## Felis catus ER membrane protein complex subunit 1 (EMC1)

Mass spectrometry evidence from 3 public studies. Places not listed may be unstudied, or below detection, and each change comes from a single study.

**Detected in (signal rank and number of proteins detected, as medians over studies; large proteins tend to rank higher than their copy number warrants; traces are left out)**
- oocytes | rank 1100 of 3200 (1 study)
- renal cortex | rank 1100 of 2600 (1 study)
- skeletal muscle | rank 1400 of 2100 (1 study)